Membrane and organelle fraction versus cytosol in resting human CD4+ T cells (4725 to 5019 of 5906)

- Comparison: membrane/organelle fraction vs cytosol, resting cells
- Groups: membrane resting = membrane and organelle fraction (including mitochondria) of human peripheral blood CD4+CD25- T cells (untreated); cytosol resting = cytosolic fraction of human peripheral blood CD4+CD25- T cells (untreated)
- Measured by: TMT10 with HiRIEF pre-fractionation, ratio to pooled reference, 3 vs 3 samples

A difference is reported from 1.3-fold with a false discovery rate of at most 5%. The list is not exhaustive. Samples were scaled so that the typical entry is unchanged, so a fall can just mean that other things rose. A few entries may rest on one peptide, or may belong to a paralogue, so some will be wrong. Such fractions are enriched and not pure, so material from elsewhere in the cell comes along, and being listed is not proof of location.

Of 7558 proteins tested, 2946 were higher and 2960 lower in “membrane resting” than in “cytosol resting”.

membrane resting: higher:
Peroxisomal bifunctional enzyme (EHHADH): 1.8x, 3/3 agree; solute carrier family 25 member 36 (SLC25A36): 1.8x, 3/3 agree; Lysine-specific demethylase 7A (KDM7A): 1.8x, 3/3 agree; Zinc finger protein 346 (ZNF346): 1.8x, 3/3 agree; matrin 3 (ENSP00000378279.2): 1.8x, 3/3 agree; Chromobox protein homolog 5 (CBX5): 1.8x, 3/3 agree; Cell cycle and apoptosis regulator protein 2 (CCAR2): 1.8x, 3/3 agree; Transmembrane protein 135 (TMEM135): 1.8x, 3/3 agree; Structural maintenance of chromosomes protein 1A (SMC1A): 1.7x, 3/3 agree; B-cell CLL/lymphoma 9-like (BCL9L): 1.7x, 3/3 agree; Zinc finger Ran-binding domain-containing protein 2 (ZRANB2): 1.7x, 3/3 agree; heat shock protein family A (Hsp70) member 8 (HSPA8): 1.7x, 3/3 agree; Sentrin-specific protease 6 (SENP6): 1.7x, 3/3 agree; Ras converting CAAX endopeptidase 1 (RCE1): 1.7x, 3/3 agree; Something about silencing protein 10 (UTP3): 1.7x, 3/3 agree; SLAM family member 6 (SLAMF6): 1.7x, 3/3 agree.
F-box protein 11 (FBXO11): 1.7x, 3/3 agree; Ribosomal RNA processing protein 1 homolog A (RRP1): 1.7x, 3/3 agree; RNA-binding protein 3 (RBM3): 1.7x, 3/3 agree; Protein sidekick-2 (SDK2): 1.7x, 3/3 agree; transcription elongation factor B subunit 3 (TCEB3): 1.7x, 3/3 agree; GDP-fucose protein O-fucosyltransferase 1 (POFUT1): 1.7x, 3/3 agree; Aprataxin and PNK-like factor (APLF): 1.7x, 2/2 agree; snRNA-activating protein complex subunit 1 (SNAPC1): 1.7x, 2/2 agree; Cleavage and polyadenylation specificity factor subunit 1 (CPSF1): 1.7x, 3/3 agree; Death-inducer obliterator 1 (DIDO1): 1.7x, 3/3 agree; DGCR8 microprocessor complex subunit (DGCR8): 1.7x, 3/3 agree; Inverted formin-2 (INF2): 1.7x, 3/3 agree; Cleavage stimulation factor subunit 3 (CSTF3): 1.7x, 3/3 agree; Coiled-coil domain-containing protein 69 (CCDC69): 1.7x, 3/3 agree; Exosome complex component 10 (EXOSC10): 1.7x, 3/3 agree; Pre-mRNA-processing-splicing factor 8 (PRPF8): 1.7x, 3/3 agree.
Beta-1,4-galactosyltransferase 7 (B4GALT7): 1.7x, 3/3 agree; pyruvate dehydrogenase (lipoamide) alpha 1 (PDHA1): 1.7x, 2/2 agree; A-kinase anchor protein 17A (AKAP17A): 1.7x, 3/3 agree; phosphatidylinositol glycan anchor biosynthesis class G (PIGG): 1.7x, 3/3 agree; AP-1 complex-associated regulatory protein (AP1AR): 1.7x, 3/3 agree; Lymphotoxin-beta (LTB): 1.7x, 3/3 agree; Nuclear pore complex protein Nup153 (NUP153): 1.7x, 3/3 agree; Rhomboid-related protein 4 (RHBDD1): 1.7x, 3/3 agree; Receptor expression-enhancing protein 4 (REEP4): 1.7x, 3/3 agree; THO complex subunit 5 (THOC5): 1.7x, 3/3 agree; ERCC excision repair 5, endonuclease (ERCC5): 1.7x, 3/3 agree; Interferon-stimulated 20 kDa exonuclease-like 2 (ISG20L2): 1.7x, 3/3 agree; SWI/SNF related, matrix associated, actin dependent regulator of chromatin, subfamily b, member 1 (SMARCB1): 1.7x, 3/3 agree; Guanine nucleotide-binding protein G(o) subunit alpha (GNAO1): 1.7x, 3/3 agree; Deoxyribonuclease-1-like 1 (DNASE1L1): 1.7x, 2/2 agree; Mitochondrial inner membrane protease subunit 2 (IMMP2L): 1.7x, 2/2 agree.
Kanadaptin (SLC4A1AP): 1.7x, 3/3 agree; ETS-related transcription factor Elf-2 (ELF2): 1.7x, 3/3 agree; Sorting nexin-25 (SNX25): 1.7x, 3/3 agree; Microfibrillar-associated protein 1 (MFAP1): 1.7x, 3/3 agree; Serine/Arginine-related protein 53 (RSRC1): 1.7x, 3/3 agree; RNA-binding motif protein, X chromosome (RBMX): 1.7x, 3/3 agree; THO complex subunit 7 (THOC7): 1.7x, 3/3 agree; Leucine-rich repeat and WD repeat-containing protein 1 (LRWD1): 1.7x, 3/3 agree; Succinyl-CoA:glutarate CoA-transferase (SUGCT): 1.7x, 2/2 agree; Zinc finger protein 213 (ZNF213): 1.7x, 3/3 agree; Angiogenic factor with G patch and FHA domains 1 (AGGF1): 1.7x, 3/3 agree; RNA binding motif protein 33 (RBM33): 1.7x, 3/3 agree; DNA-binding protein Ikaros (IKZF1): 1.7x, 3/3 agree; Mediator of RNA polymerase II transcription subunit 23 (MED23): 1.7x, 3/3 agree; Putative ribosome-binding factor A, mitochondrial (RBFA): 1.7x, 3/3 agree; dystrobrevin beta (DTNB): 1.7x, 3/3 agree.
LIM domain and actin-binding protein 1 (LIMA1): 1.7x, 3/3 agree; Transformer-2 protein homolog alpha (TRA2A): 1.7x, 3/3 agree; T-cell receptor alpha constant (TRAC): 1.7x, 3/3 agree; DDB1- and CUL4-associated factor 1 (DCAF1): 1.7x, 3/3 agree; Ribonuclease P/MRP protein subunit POP5 (POP5): 1.7x, 2/2 agree; U2 small nuclear ribonucleoprotein B'' (SNRPB2): 1.7x, 3/3 agree; RNA binding protein with serine rich domain 1 (RNPS1): 1.7x, 3/3 agree; Lck interacting transmembrane adaptor 1 (LIME1): 1.7x, 2/2 agree; Serine/threonine-protein kinase 11-interacting protein (STK11IP): 1.7x, 3/3 agree; Guanine nucleotide-binding protein G(i) subunit alpha-2 (GNAI2): 1.7x, 3/3 agree; Double-stranded RNA-specific editase 1 (ADARB1): 1.7x, 3/3 agree; Pre-mRNA-splicing factor CWC25 homolog (CWC25): 1.7x, 3/3 agree; Disks large homolog 1 (DLG1): 1.7x, 3/3 agree; mRNA cap guanine-N(7) methyltransferase (RNMT): 1.7x, 3/3 agree; HSPE1-MOB4 readthrough (HSPE1-MOB4): 1.7x, 3/3 agree; Protein lin-7 homolog C (LIN7C): 1.7x, 3/3 agree.
integrator complex subunit 12 (INTS12): 1.7x, 3/3 agree; DnaJ homolog subfamily B member 14 (DNAJB14): 1.7x, 3/3 agree; Calumenin (CALU): 1.7x, 3/3 agree; E3 ubiquitin-protein ligase RNF167 (RNF167): 1.7x, 3/3 agree; Protein numb homolog (NUMB): 1.7x, 3/3 agree; Cell division cycle 5-like protein (CDC5L): 1.7x, 3/3 agree; Nuclear receptor coactivator 5 (NCOA5): 1.7x, 3/3 agree; vacuolar protein sorting 45 homolog (VPS45): 1.7x, 3/3 agree; RNA binding motif protein, X-linked (RBMX): 1.7x, 2/2 agree; ATP-dependent RNA helicase DDX50 (DDX50): 1.7x, 3/3 agree; ST3 beta-galactoside alpha-2,3-sialyltransferase 1 (ST3GAL1): 1.7x, 3/3 agree; regulatory factor X7 (RFX7): 1.7x, 3/3 agree; Zinc finger protein 62 homolog (ZFP62): 1.7x, 3/3 agree; Retinoic acid receptor RXR-beta (RXRB): 1.7x, 3/3 agree; Phosphatidylinositol 4-kinase alpha (PI4KA): 1.7x, 3/3 agree; U5 small nuclear ribonucleoprotein 40 kDa protein (SNRNP40): 1.7x, 3/3 agree.
Lysosome-associated membrane glycoprotein 2 (LAMP2): 1.7x, 3/3 agree; Probable ATP-dependent RNA helicase DHX40 (DHX40): 1.7x, 3/3 agree; Protein AF-9 (MLLT3): 1.7x, 3/3 agree; Alpha-(1,3)-fucosyltransferase 4 (FUT4): 1.7x, 2/2 agree; Intermembrane lipid transfer protein VPS13C (VPS13C): 1.7x, 3/3 agree; Splicing factor, suppressor of white-apricot homolog (SFSWAP): 1.7x, 3/3 agree; Forkhead box protein N3 (FOXN3): 1.7x, 3/3 agree; E2F transcription factor 3 (E2F3): 1.7x, 2/2 agree; negative elongation factor complex member C/D (NELFCD): 1.7x, 3/3 agree; Cleavage and polyadenylation specificity factor subunit 4 (CPSF4): 1.7x, 3/3 agree; Ribonucleases P/MRP protein subunit POP1 (POP1): 1.7x, 3/3 agree; utrophin (UTRN): 1.7x, 3/3 agree; Linker for activation of T-cells family member 1 (LAT): 1.7x, 3/3 agree; Polyamine-modulated factor 1 (PMF1): 1.7x, 3/3 agree; Gamma-soluble NSF attachment protein (NAPG): 1.7x, 3/3 agree; CWF19-like protein 2 (CWF19L2): 1.7x, 3/3 agree.
MHC class II regulatory factor RFX1 (RFX1): 1.7x, 3/3 agree; Pogo transposable element with ZNF domain (POGZ): 1.7x, 3/3 agree; RNA-binding protein 10 (RBM10): 1.7x, 3/3 agree; chromobox 6 (CBX6): 1.7x, 3/3 agree; RNA-binding protein 42 (RBM42): 1.7x, 3/3 agree; Armadillo repeat-containing X-linked protein 3 (ARMCX3): 1.7x, 3/3 agree; Pogo transposable element with KRAB domain (POGK): 1.7x, 3/3 agree; Metastasis-associated protein MTA2 (MTA2): 1.7x, 3/3 agree; adhesion G protein-coupled receptor G1 (ADGRG1): 1.7x, 3/3 agree; LSM7 homolog, U6 small nuclear RNA and mRNA degradation associated (LSM7): 1.7x, 2/2 agree; amyloid beta precursor protein (APP): 1.7x, 3/3 agree; Disintegrin and metalloproteinase domain-containing protein 8 (ADAM8): 1.7x, 3/3 agree; Dual specificity protein kinase CLK3 (CLK3): 1.7x, 3/3 agree; DnaJ homolog subfamily C member 13 (DNAJC13): 1.7x, 3/3 agree; Cleavage stimulation factor subunit 2 (CSTF2): 1.7x, 3/3 agree; zinc finger MYM-type containing 5 (ZMYM5): 1.7x, 2/2 agree.
Poly [ADP-ribose] polymerase 1 (PARP1): 1.7x, 3/3 agree; U2 small nuclear ribonucleoprotein auxiliary factor 35 kDa subunit-related protein 2 (ZRSR2): 1.7x, 3/3 agree; Cyclic AMP-responsive element-binding protein 1 (CREB1): 1.6x, 3/3 agree; SOSS complex subunit C (INIP): 1.6x, 3/3 agree; Suppressor of IKBKE 1 (SIKE1): 1.6x, 3/3 agree; GRAM domain-containing protein 4 (GRAMD4): 1.6x, 3/3 agree; Cleavage stimulation factor subunit 2 tau variant (CSTF2T): 1.6x, 3/3 agree; Perforin-1 (PRF1): 1.6x, 3/3 agree; Tryptase alpha/beta-1 (TPSAB1): 1.6x, 3/3 agree; NK-tumor recognition protein (NKTR): 1.6x, 3/3 agree; tumor necrosis factor receptor superfamily member 10a (TNFRSF10A): 1.6x, 3/3 agree; N-arachidonyl glycine receptor (GPR18): 1.6x, 3/3 agree; MORF4 family-associated protein 1 (MRFAP1): 1.6x, 3/3 agree; Eomesodermin homolog (EOMES): 1.6x, 2/2 agree; RNA-binding protein 6 (RBM6): 1.6x, 3/3 agree; GA-binding protein alpha chain (GABPA): 1.6x, 3/3 agree.
Mediator of RNA polymerase II transcription subunit 31 (MED31): 1.6x, 2/2 agree; ATP-dependent DNA helicase Q1 (RECQL): 1.6x, 3/3 agree; Protein HEXIM1 (HEXIM1): 1.6x, 3/3 agree.

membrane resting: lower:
CLASP1: 1.7x, 3/3 agree; PSMA2: 1.7x, 3/3 agree; PRRC1: 1.7x, 3/3 agree; RPL17: 1.7x, 3/3 agree; TMOD3: 1.7x, 3/3 agree; RPL5: 1.7x, 3/3 agree; NR3C1: 1.7x, 3/3 agree; COPA: 1.7x, 3/3 agree; RPL8: 1.7x, 3/3 agree; SERPINA6: 1.7x, 2/2 agree; PRCP: 1.7x, 3/3 agree; PSMB2: 1.7x, 3/3 agree; PRKAR1A: 1.7x, 3/3 agree; FAM120A: 1.7x, 3/3 agree; RAPGEF6: 1.7x, 3/3 agree; MRTO4: 1.7x, 3/3 agree; PPP1R13B: 1.7x, 2/2 agree; STK32C: 1.7x, 3/3 agree; MEAK7: 1.7x, 3/3 agree; MTSS1: 1.7x, 3/3 agree; HDLBP: 1.7x, 3/3 agree; TRNT1: 1.7x, 3/3 agree; TGFBR2: 1.7x, 3/3 agree.
NT5C: 1.7x, 3/3 agree; WASHC2A: 1.7x, 3/3 agree; MAFK: 1.7x, 3/3 agree; TJP3: 1.7x, 3/3 agree; CEP57: 1.7x, 2/2 agree; ATP6V1F: 1.7x, 3/3 agree; RPL35A: 1.7x, 3/3 agree; MADD: 1.7x, 3/3 agree; DDX59: 1.7x, 3/3 agree; GM2A: 1.7x, 3/3 agree; AP3B1: 1.7x, 3/3 agree; PABPC1: 1.7x, 3/3 agree; ADSS1: 1.7x, 2/2 agree; IDS: 1.7x, 3/3 agree; VPS41: 1.7x, 3/3 agree; WDTC1: 1.7x, 3/3 agree; NUP214: 1.7x, 3/3 agree; GZMA: 1.7x, 3/3 agree; KLC1: 1.7x, 3/3 agree; PIK3CG: 1.7x, 3/3 agree; COPS7B: 1.7x, 3/3 agree; HEXB: 1.7x, 3/3 agree; PSMA3: 1.7x, 3/3 agree.
PLBD2: 1.7x, 3/3 agree; TMEM102: 1.7x, 3/3 agree; CARMIL2: 1.7x, 3/3 agree; DIP2A: 1.7x, 3/3 agree; RDX: 1.7x, 3/3 agree; ASB1: 1.7x, 3/3 agree; PA2G4: 1.7x, 3/3 agree; EXOC8: 1.7x, 3/3 agree; TNPO1: 1.7x, 3/3 agree; ZNHIT3: 1.7x, 3/3 agree; ARHGEF5: 1.7x, 3/3 agree; RANGAP1: 1.7x, 3/3 agree; WDR91: 1.7x, 3/3 agree; PELO: 1.7x, 3/3 agree; WDR81: 1.7x, 3/3 agree; SNX15: 1.7x, 3/3 agree; PWWP2A: 1.7x, 3/3 agree; RPA1: 1.7x, 3/3 agree; WASF2: 1.7x, 3/3 agree; TRMT13: 1.7x, 3/3 agree; PRR5L: 1.7x, 3/3 agree; DCAF16: 1.7x, 3/3 agree; ASF1A: 1.7x, 3/3 agree.
SECISBP2: 1.7x, 3/3 agree; UBL7: 1.7x, 3/3 agree; TIFA: 1.7x, 3/3 agree; RNF34: 1.7x, 3/3 agree; AP1M1: 1.7x, 3/3 agree; AP4M1: 1.7x, 3/3 agree; SPRYD3: 1.7x, 3/3 agree; CNN1: 1.7x, 2/2 agree; TCEAL1: 1.7x, 3/3 agree; PPP2CB: 1.7x, 3/3 agree; TJAP1: 1.7x, 3/3 agree; PSD4: 1.7x, 3/3 agree; MARF1: 1.7x, 3/3 agree; RICTOR: 1.7x, 3/3 agree; RAD52: 1.7x, 2/2 agree; HAUS8: 1.7x, 3/3 agree; RPL36AL: 1.7x, 3/3 agree; SKP1: 1.7x, 3/3 agree; DNAJB1: 1.7x, 3/3 agree; PSMA4: 1.7x, 3/3 agree; UBXN7: 1.7x, 3/3 agree; RPL37: 1.7x, 3/3 agree; IFI35: 1.7x, 3/3 agree.
INTU: 1.7x, 2/2 agree; RLF: 1.7x, 3/3 agree; ATXN2: 1.7x, 3/3 agree; GAA: 1.7x, 3/3 agree; ARSA: 1.7x, 3/3 agree; CNTRL: 1.7x, 3/3 agree; TRAF7: 1.7x, 3/3 agree; CTSZ: 1.7x, 3/3 agree; ZC3H12A: 1.7x, 3/3 agree; PSME3IP1: 1.7x, 3/3 agree; RFK: 1.7x, 3/3 agree; SLAIN1: 1.7x, 3/3 agree; POLR1D: 1.7x, 3/3 agree; FAM98A: 1.7x, 3/3 agree; MINK1: 1.7x, 3/3 agree; PRELP: 1.7x, 2/2 agree; DHRS11: 1.7x, 2/2 agree; ZNF428: 1.7x, 3/3 agree; HECA: 1.7x, 3/3 agree; CEP135: 1.7x, 3/3 agree; XRN1: 1.7x, 3/3 agree; PKN2: 1.7x, 3/3 agree; PDCD10: 1.7x, 3/3 agree.
PATL1: 1.7x, 3/3 agree; TNKS1BP1: 1.7x, 3/3 agree; CUL4B: 1.7x, 3/3 agree; UBE2H: 1.7x, 3/3 agree; BICD2: 1.7x, 3/3 agree; BLOC1S5: 1.7x, 3/3 agree; WIPI2: 1.7x, 3/3 agree; BRAT1: 1.7x, 3/3 agree; CCDC92: 1.7x, 3/3 agree; SAAL1: 1.7x, 3/3 agree; RASGRP2: 1.7x, 3/3 agree; ALKBH8: 1.7x, 3/3 agree; XPO1: 1.7x, 3/3 agree; PSMB7: 1.7x, 3/3 agree; DNAAF10: 1.7x, 3/3 agree; CROCC: 1.7x, 3/3 agree; CAPN15: 1.7x, 3/3 agree; SEPHS2: 1.7x, 3/3 agree; IFI30: 1.7x, 2/2 agree; TAGAP: 1.7x, 3/3 agree; TGS1: 1.7x, 3/3 agree; MIEN1: 1.7x, 3/3 agree; TTC1: 1.7x, 3/3 agree.
COPB2: 1.7x, 3/3 agree; HMCES: 1.6x, 3/3 agree; GORASP2: 1.6x, 3/3 agree; DUS1L: 1.6x, 3/3 agree; HDAC5: 1.6x, 3/3 agree; DICER1: 1.6x, 3/3 agree; STK24: 1.6x, 3/3 agree; RUVBL1: 1.6x, 3/3 agree; HLCS: 1.6x, 3/3 agree; DFFB: 1.6x, 3/3 agree.